Drosophila melanogaster Not1, isoform H (Not1) [A0A0B4LEZ3]

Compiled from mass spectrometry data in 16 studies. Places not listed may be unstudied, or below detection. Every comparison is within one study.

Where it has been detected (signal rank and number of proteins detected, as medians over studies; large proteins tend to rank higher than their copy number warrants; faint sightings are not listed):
  S2R+ cells [rank 300 of 4200 (1 study)]
  prepupa [rank 1200 of 6900 (1 study)]
  testis [rank 1100 of 5700 (1 study)]
  embryo [rank 780 of 1600 (1 study)]
  larva [rank 1800 of 5100 (2 studies, 1400 to 2200)]
  head [rank 2100 of 5300 (3 studies, 1800 to 2300)]
  whole body [rank 2100 of 4900 (2 studies, 1700 to 2400)]
  midgut [rank 1500 of 2400 (1 study)]

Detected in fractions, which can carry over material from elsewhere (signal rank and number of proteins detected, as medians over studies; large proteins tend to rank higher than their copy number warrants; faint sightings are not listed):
  S2 cells, lipid droplets [rank 220 of 4100 (1 study)]
  embryo, nucleus [rank 840 of 3600 (1 study)]

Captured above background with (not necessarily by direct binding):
  NeutrAvidin pull-downs of biotinylated proteins from fat body of Drosophila melanogaster larvae 6 h after wing imaginal disc ablation | Golgi Mgat2-TurboID vs lacZ without TurboID | quantified only in Golgi Mgat2-TurboID (n=3)
  NeutrAvidin pull-downs of biotinylated proteins from fat body of Drosophila melanogaster larvae 6 h after wing imaginal disc ablation | cytosolic V5-TurboID vs lacZ without TurboID | quantified only in cytosolic V5-TurboID (n=3)
  NeutrAvidin pull-downs of biotinylated proteins from fat body of non-ablated Drosophila melanogaster larvae, sampled at the 0 h time point | cytosolic V5-TurboID vs lacZ without TurboID | 12-fold (n=3)
  immunoprecipitates from synaptosome preparations of adult Drosophila melanogaster heads | anti-BRP immunoprecipitation vs IgG control | 7.3-fold (n=4)
  anti-GFP pull-downs from ovaries of transgenic Drosophila melanogaster flies | Hrp48-GFP pull-down vs GFP alone | 28-fold (n=3)
  anti-GFP pull-downs from ovaries of transgenic Drosophila melanogaster flies | Nanos-GFP pull-down vs GFP alone | 18-fold (n=3)
  anti-GFP pull-downs from salivary glands of third instar Drosophila melanogaster larvae | MIM-Emerald pull-down vs yw control pull-down | 4.4-fold (n=4)